**SPG7, Mitochondrial inner membrane m-AAA protease component paraplegin in Homo sapiens (entries 1 to 238 of 476)**

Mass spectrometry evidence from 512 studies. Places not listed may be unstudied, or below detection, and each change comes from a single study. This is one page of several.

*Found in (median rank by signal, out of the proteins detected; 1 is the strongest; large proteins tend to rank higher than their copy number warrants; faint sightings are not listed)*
• hematopoietic stem cells  rank 74 of 3500 (1 study)
• imBMEP-A cells  rank 100 of 3500 (1 study)
• CA1 region of hippocampus  rank 440 of 5300 (1 study)
• A549-ACE2 cells (Homo sapiens with Severe acute respiratory syndrome-related coronavirus)  rank 660 of 5700 (1 study)
• 2-cell embryo  rank 730 of 6100 (1 study)
• prefrontal cortex  rank 990 of 8500 (1 study)
• proximal tubular epithelial cells  rank 920 of 6400 (1 study)
• heart left ventricle  rank 980 of 5500 (3 studies, 600 to 1100)
• metastatic pancreatic ductal adenocarcinoma tumor  rank 1100 of 7000 (1 study)
• kidney tubulointerstitium  rank 1100 of 6800 (1 study)
• iPSC-derived cardioids  rank 990 of 4600 (1 study)
• left ventricle  rank 1100 of 5000 (5 studies, 860 to 2600)
• right ventricle myocardium  rank 800 of 2600 (1 study)
• HepaRG cells  rank 810 of 2400 (1 study)
• D283 Med cells  rank 1800 of 9600 (1 study)
• germinal vesicle oocytes  rank 1500 of 6000 (1 study)
• left atrium  rank 1400 of 5300 (1 study)
• SK-BR-3 cells  rank 1400 of 5600 (1 study)
• cervical squamous cell carcinoma cells  rank 1500 of 6300 (1 study)
• high-grade glioma  rank 1300 of 4600 (1 study)
• iPSC-derived cardiac cells  rank 1600 of 6800 (1 study)
• white matter  rank 1700 of 6900 (1 study)
• RH36 cells  rank 1300 of 4300 (1 study)
• SKM-1 cells  rank 1600 of 6000 (1 study)
• THP-1 macrophages (Homo sapiens with Vaccinia virus)  rank 1700 of 7200 (1 study)
• right atrium  rank 1500 of 5200 (2 studies, 1400 to 1600)
• N/TERT-1 keratinocytes  rank 1700 of 6900 (1 study)
• RS4;11 cells  rank 1700 of 5800 (1 study)
• A549-ACE2 cells (Homo sapiens with Severe acute respiratory syndrome coronavirus 2)  rank 1800 of 6000 (2 studies, 800 to 2800)
• KG-1 cells  rank 1800 of 6000 (1 study)
• iPSC-derived myoblasts  rank 1800 of 5700 (1 study)
• neural progenitor cells  rank 1600 of 4900 (2 studies, 260 to 3000)
• dermal microvascular endothelial cells  rank 1900 of 6700 (2 studies, 650 to 3200)
• interventricular septum  rank 1700 of 5400 (1 study)
• EOL-1 cells  rank 1800 of 5900 (1 study)
• heart  rank 1500 of 4200 (3 studies, 1300 to 1900)
• A549-ACE2 cells  rank 1800 of 6000 (2 studies, 900 to 2800)
• HSMM-C3 cells  rank 1600 of 4100 (1 study)
• kidney cortex  rank 1700 of 4600 (2 studies, 1400 to 1900)
• SIG-M5 cells  rank 1900 of 5800 (1 study)
• MM6 cells  rank 1900 of 5900 (1 study)
• retinal pigment epithelium  rank 2100 of 7100 (1 study)
• BT-20 cells  rank 2200 of 8100 (1 study)
• mesangial cells  rank 2000 of 6800 (1 study)
• HEL92.1.7 cells  rank 1900 of 5800 (1 study)
• liver spheroids  rank 1900 of 5900 (1 study)
• SET-2 cells  rank 1900 of 5900 (1 study)
• MCF10A cells  rank 2100 of 7200 (5 studies, 1100 to 4200)
• left atrial appendage  rank 1200 of 2200 (1 study)
• SUM159PT cells  rank 2000 of 6400 (2 studies, 1400 to 2600)
• synovial membrane  rank 2100 of 7000 (1 study)
• OCI-AML5 cells  rank 2000 of 5900 (1 study)
• C3A cells  rank 1500 of 3400 (1 study)
• OV231 cells  rank 2200 of 7200 (1 study)
• MDA-MB-231-LM2 cells  rank 1900 of 5600 (1 study)
• PLB-985 cells  rank 2000 of 5900 (1 study)
• kidney tubular epithelial cells  rank 2500 of 9200 (1 study)
• NALM-6 cells  rank 2300 of 8100 (1 study)
• NCI-H929 cells  rank 2400 of 8500 (1 study)
• induced hepatocytes  rank 2000 of 5900 (1 study)
• ME-1 cells  rank 2000 of 5800 (1 study)
• BT-474 cells  rank 2300 of 7700 (2 studies, 1100 to 3600)
• left ventricle myocardium  rank 1400 of 2700 (2 studies, 870 to 1900)
• OCI-Ly1 cells  rank 2400 of 7900 (1 study)
• temporal lobe  rank 1600 of 3800 (1 study)
• kidney tubules  rank 1900 of 5000 (1 study)
• myotubes  rank 1900 of 4800 (1 study)
• MIA PaCa-2 cells  rank 2100 of 6100 (7 studies, 1600 to 3100)
• UPMD2 cells  rank 1500 of 3200 (1 study)
• OCI-AML2 cells  rank 2100 of 6100 (1 study)
• UT-7 cells  rank 2100 of 5900 (1 study)
• NB4 cells  rank 2100 of 6000 (1 study)
• ML-2 cells  rank 2100 of 5800 (1 study)
• iPSC-derived neural cells  rank 2500 of 8300 (1 study)
• H9 embryonic stem cells  rank 1900 of 4600 (1 study)
• OCI-AML3 cells  rank 2000 of 5200 (2 studies, 1600 to 2500)
• THP-1 macrophages  rank 2100 of 5600 (3 studies, 1900 to 3300)
• entorhinal cortex  rank 1900 of 4800 (1 study)
• bronchial epithelial cells (Homo sapiens with Severe acute respiratory syndrome-related coronavirus)  rank 2100 of 5400 (1 study)
• N/TERT keratinocytes  rank 2000 of 4700 (1 study)
• muscle-tendon tissue  rank 1600 of 3000 (1 study)
• bone marrow mesenchymal stem cells  rank 2400 of 7100 (1 study)
• RC-K8 cells  rank 2500 of 7800 (1 study)
• soleus muscle  rank 2000 of 4700 (2 studies, 1700 to 2300)
• skeletal muscle  rank 1900 of 4200 (5 studies, 950 to 3300)
• UPMM2 cells  rank 1600 of 3000 (1 study)
• osteosarcoma cells  rank 2500 of 7100 (1 study)
• Mono-Mac-6 cells  rank 2300 of 6000 (1 study)
• hepatocytes  rank 1900 of 4300 (6 studies, 1200 to 2500)
• HFFF2 cells  rank 2400 of 6700 (1 study)
• midbrain organoids  rank 2400 of 6300 (1 study)
• craniopharyngioma  rank 2200 of 5300 (1 study)
• perirhinal cortex  rank 2100 of 4900 (1 study)
• PL-21 cells  rank 2300 of 5700 (1 study)
• blastocyst  rank 2300 of 5800 (1 study)
• keratinocytes  rank 1900 of 4100 (2 studies, 1800 to 2100)
• jejunal enterocytes  rank 2400 of 6200 (1 study)
• MDA-MB-468 cells  rank 2500 of 6700 (3 studies, 1800 to 3500)
• giant cell tumor of bone cells  rank 2500 of 7000 (1 study)
• JJN-3 cells  rank 2800 of 8400 (1 study)
• Calu-3 cells (Homo sapiens with Severe acute respiratory syndrome coronavirus 2)  rank 2600 of 7400 (3 studies, 2100 to 3600)
• A549 cells (Homo sapiens with Simian adenovirus Y25 with Severe acute respiratory syndrome coronavirus 2)  rank 2400 of 6400 (1 study)
• Kasumi-1 cells  rank 2200 of 5200 (2 studies, 1500 to 2900)
• embryonic stem cells  rank 2600 of 7200 (5 studies, 2100 to 4200)
• bronchial epithelial cells  rank 2300 of 5500 (1 study)
• KYSE-270 cells  rank 2800 of 8300 (1 study)
• stem cell-derived cerebral organoids  rank 2300 of 5600 (1 study)
• fibroblasts (Homo sapiens with Human betaherpesvirus 5)  rank 2600 of 6900 (1 study)
• right atrial appendage  rank 2000 of 3900 (1 study)
• SD-1 cells  rank 2400 of 5700 (1 study)
• frontal cortex  rank 1900 of 3700 (3 studies, 1700 to 2000)
• Caco-2 cells  rank 2700 of 7400 (1 study)
• A549 cells (Homo sapiens with Influenza A virus)  rank 3000 of 8800 (2 studies, 1700 to 4300)
• pancreatic islets  rank 2400 of 5800 (2 studies, 1100 to 3700)
• HFFF2 cells (Homo sapiens with Human betaherpesvirus 5)  rank 2600 of 6800 (1 study)
• LS180 cells  rank 3300 of 11000 (1 study)
• KG-1a cells  rank 2500 of 6000 (1 study)
• bronchial epithelial cells (Homo sapiens with Severe acute respiratory syndrome coronavirus 2)  rank 2400 of 5400 (1 study)
• osteoblasts  rank 2700 of 7100 (1 study)
• SaOS-2 cells  rank 2700 of 7000 (1 study)
• Hs 578T cells  rank 2500 of 5800 (1 study)
• cortical organoids  rank 2400 of 5500 (2 studies, 2400 to 2500)
• TEX cells  rank 2700 of 6800 (1 study)
• Calu-3 cells  rank 2800 of 7400 (2 studies, 2000 to 3600)
• mesenchymal stem cells  rank 2600 of 6300 (1 study)
• pancreas  rank 2600 of 6200 (3 studies, 2600 to 3800)
• valve interstitial cells  rank 2900 of 7600 (1 study)
• cerebellum  rank 2000 of 3500 (2 studies, 1600 to 2400)
• myocardium  rank 1800 of 2800 (1 study)
• MEL202 R625G-DEG cells  rank 3000 of 7900 (1 study)
• adrenal medulla  rank 1700 of 2400 (1 study)
• astrocytes (Homo sapiens with Human immunodeficiency virus 1 with Severe acute respiratory syndrome coronavirus 2)  rank 2600 of 5600 (1 study)
• occipital artery  rank 2200 of 4200 (1 study)
• HaCaT cells (Homo sapiens with Human alphaherpesvirus 1)  rank 2800 of 6600 (1 study)
• iPSC-derived cardiomyocytes  rank 2700 of 6100 (6 studies, 1600 to 4300)
• QH cells  rank 2100 of 3500 (1 study)
• KBM-7 cells  rank 3000 of 7500 (1 study)
• cardiac organoids  rank 2500 of 5200 (2 studies, 1700 to 3400)
• TT cells  rank 3200 of 8100 (1 study)
• RKO cells  rank 3000 of 7100 (4 studies, 1000 to 5100)
• embryoid bodies  rank 3000 of 7200 (1 study)
• testis  rank 2700 of 5700 (1 study)
• Ewing sarcoma xenograft tumors (Homo sapiens with Mus musculus)  rank 2600 of 5600 (1 study)
• K562 cells  rank 2900 of 7000 (9 studies, middle half 2700 to 4400)
• kidney  rank 2400 of 4500 (3 studies, 1200 to 2700)
• LNCaP cells  rank 2800 of 6400 (4 studies, 910 to 5900)
• hESC-derived organoids  rank 3000 of 7200 (1 study)
• KM12L4a cells  rank 2700 of 5600 (1 study)
• iPSC-derived neurons  rank 3000 of 6900 (5 studies, 2200 to 4300)
• induced neurons  rank 3100 of 7600 (3 studies, 3100 to 4300)
• Huh7 cells (Homo sapiens with MERS coronavirus)  rank 3000 of 6900 (1 study)
• astrocytes (Homo sapiens with Severe acute respiratory syndrome coronavirus 2)  rank 2700 of 5600 (1 study)
• cerebral cortex  rank 2700 of 5500 (4 studies, 2400 to 3100)
• cultured breast cell line  rank 3000 of 6900 (1 study)
• prostate cancer organoids  rank 3100 of 7100 (1 study)
• induced pluripotent stem cells  rank 3200 of 7800 (12 studies, middle half 2600 to 4300)
• head and neck squamous cell carcinoma tumor  rank 3500 of 9200 (1 study)
• astrocytes  rank 2700 of 5600 (1 study)
• SU.86.86 cells  rank 3200 of 7900 (1 study)
• UPMM3 cells  rank 2100 of 3200 (1 study)
• temporal cortex  rank 2600 of 4800 (2 studies, 2300 to 2800)
• iPSC-derived cortical neurons  rank 2500 of 4600 (1 study)
• HepG2 cells  rank 3100 of 7200 (15 studies, middle half 2300 to 3500)
• AsPC-1 cells  rank 3000 of 6700 (1 study)
• A549-hACE2 cells  rank 3000 of 6700 (1 study)
• mammary xenograft tumor (Homo sapiens with Mus musculus)  rank 3300 of 8100 (1 study)
• NCI-H292 cells  rank 2900 of 6000 (1 study)
• CD4+ T cells  rank 3300 of 7700 (1 study)
• renal proximal tubular epithelial cells  rank 3200 of 7500 (1 study)
• iPSC-derived macrophages  rank 3600 of 9100 (1 study)
• adipocytes  rank 2100 of 3000 (1 study)
• SCaBER cells  rank 2800 of 5400 (1 study)
• skin tumor  rank 3000 of 6500 (1 study)
• BxPC-3 cells  rank 2200 of 3400 (2 studies)
• LNCaP AI cells  rank 3100 of 6700 (1 study)
• PSN1 cells  rank 3600 of 8900 (1 study)
• hippocampus  rank 2500 of 4200 (3 studies, 1600 to 2500)
• A549-hACE2 cells (Homo sapiens with Severe acute respiratory syndrome coronavirus 2)  rank 3100 of 6700 (1 study)
• hepatocyte spheroids  rank 2200 of 3200 (1 study)
• low-grade serous ovarian cancer cells  rank 2200 of 3400 (1 study)
• colon  rank 2900 of 5600 (2 studies, 2800 to 3000)
• U937 cells  rank 2800 of 5400 (4 studies, 1800 to 3700)
• MOLM-13 cells  rank 3400 of 7600 (2 studies, 1800 to 4900)
• GSC456 glioblastoma stem cells  rank 3200 of 7000 (1 study)
• DLD-1 cells  rank 3700 of 8900 (3 studies, 2900 to 5200)
• renal proximal tubular epithelial cells (Homo sapiens with BK polyomavirus)  rank 3400 of 7500 (1 study)
• naive T cells  rank 2900 of 5400 (1 study)
• WaGa cells (Homo sapiens with Merkel cell polyomavirus)  rank 2500 of 4200 (1 study)
• iPSC-derived midbrain progenitor cells  rank 3200 of 6700 (1 study)
• cultured cancer cells  rank 3600 of 8300 (1 study)
• iPSC-derived neuronal cells  rank 3400 of 7600 (1 study)
• colon goblet cells  rank 3300 of 6800 (1 study)
• adrenal gland  rank 3300 of 6900 (2 studies, 2700 to 4000)
• cerebral organoids  rank 2900 of 5400 (3 studies, 2600 to 3400)
• SNU-C5 cells (Homo sapiens with Escherichia coli)  rank 3800 of 9100 (1 study)
• glioblastoma cells  rank 3700 of 8700 (2 studies, 2600 to 4900)
• Merkel cell carcinoma xenograft tumor (Homo sapiens with Mus musculus)  rank 4200 of 11000 (1 study)
• liver  rank 2800 of 4900 (13 studies, middle half 2300 to 3000)
• GP2d cells  rank 3200 of 6200 (1 study)
• LS1034 cells  rank 3600 of 7900 (1 study)
• kidney organoids  rank 2600 of 4200 (1 study)
• 1321N1 cells  rank 4200 of 11000 (1 study)
• RD cells  rank 3600 of 7700 (2 studies, 1400 to 5800)
• LP-1 cells  rank 3700 of 8100 (1 study)
• AML cells  rank 3100 of 5800 (2 studies, 3000 to 3200)
• breast tumor  rank 3100 of 5700 (2 studies, 2300 to 3900)
• sperm  rank 3400 of 6800 (2 studies, 2900 to 3900)
• subcutaneous adipose tissue  rank 2600 of 3900 (1 study)
• Flp-In T-REx 293 cells  rank 3800 of 8300 (1 study)
• MCF7 cells  rank 3600 of 7800 (11 studies, middle half 2800 to 4100)
• SW620 cells  rank 3500 of 7200 (2 studies, 3500 to 3600)
• esophagus  rank 3200 of 6000 (1 study)
• urothelial cells  rank 3600 of 7500 (1 study)
• intestinal organoid monolayers (Homo sapiens with microbial community)  rank 3300 of 6300 (1 study)
• colorectal tumor  rank 4200 of 10000 (1 study)
• urothelial cells (Homo sapiens with BK polyomavirus)  rank 3600 of 7500 (1 study)
• HepAD38 cells  rank 2800 of 4400 (1 study)
• parietal cortex  rank 2600 of 3700 (1 study)
• Caco-2 cells (Homo sapiens with Severe acute respiratory syndrome coronavirus 2)  rank 3000 of 5200 (3 studies, 2800 to 3400)
• vertebra bone marrow  rank 3100 of 5400 (1 study)
• GAMG cells  rank 3400 of 6600 (1 study)
• A375 cells  rank 3600 of 7100 (4 studies, 3100 to 4400)
• 1BR3-hTERT cells  rank 3700 of 7400 (1 study)
• PEO1 cells  rank 3400 of 6300 (1 study)
• primary hepatocytes  rank 3100 of 5400 (2 studies, 2900 to 3300)
• cultured adipocytes  rank 3300 of 6000 (1 study)
• peripheral blood mononuclear cells  rank 3300 of 5900 (3 studies, 2400 to 3500)
• iPSC-derived astrocytes (Homo sapiens with JC polyomavirus)  rank 3800 of 7600 (1 study)
• NB1 cells  rank 3900 of 8300 (2 studies, 3400 to 4500)
• hippocampal graft (Homo sapiens with Mus musculus)  rank 3800 of 7600 (1 study)
• MM.1S cells  rank 3700 of 7100 (2 studies, 2000 to 5300)
• JeKo-1 cells  rank 3200 of 5500 (1 study)
• ovarian clear cell carcinoma cells  rank 3400 of 6100 (1 study)
• foreskin fibroblasts  rank 3700 of 7200 (1 study)
• jejunal mucosa  rank 3500 of 6400 (1 study)
• U2OS cells  rank 3700 of 7400 (9 studies, middle half 3400 to 4800)
• MD55A3 cells  rank 3800 of 7700 (1 study)
• WM239A cells  rank 3700 of 7200 (1 study)